## Macaca mulatta Galectin-3-binding protein (LGALS3BP) [H9FUB4]

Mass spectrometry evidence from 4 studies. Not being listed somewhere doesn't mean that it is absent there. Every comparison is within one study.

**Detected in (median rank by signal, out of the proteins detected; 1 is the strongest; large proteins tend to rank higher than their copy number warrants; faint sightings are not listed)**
  seminal plasma; #81 of 1600 (1 study)
  cerebrospinal fluid; #150 of 750 (1 study)
  thyroid gland; #850 of 5000 (1 study)
  spleen; #1000 of 6400 (1 study)
  aortic arch; #970 of 4800 (1 study)
  femoral artery; #940 of 3500 (1 study)
  ovary; #1100 of 4400 (1 study)
  femoral vein; #1000 of 3300 (1 study)
  cecum; #1500 of 6500 (1 study)
  carotid artery; #1300 of 4500 (1 study)
  lung; #1600 of 6200 (1 study)
  duodenum; #1800 of 5900 (1 study)
  adrenal gland; #2000 of 7100 (1 study)
  ileocecum; #1800 of 5300 (1 study)
  pituitary gland; #2200 of 7200 (1 study)
  stomach; #2200 of 6600 (1 study)
  liver; #1900 of 4900 (1 study)
  thymus; #2300 of 6800 (1 study)
  uterus; #2000 of 4800 (1 study)
  skin of back; #2100 of 5300 (1 study)
  fallopian tube; #2300 of 6400 (1 study)
  kidney; #3700 of 5900 (1 study)

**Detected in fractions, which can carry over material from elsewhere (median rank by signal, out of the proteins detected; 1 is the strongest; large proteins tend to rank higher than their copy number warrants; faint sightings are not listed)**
  amniotic fluid, depleted of abundant proteins; #300 of 1300 (1 study)

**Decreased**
  gestation day 110 vs day 85 — albumin-depleted amniotic fluid from pregnant rhesus macaques — 2.5x (n=7)
  gestation day 135 vs day 85 — albumin-depleted amniotic fluid from pregnant rhesus macaques — 2.3x (n=7)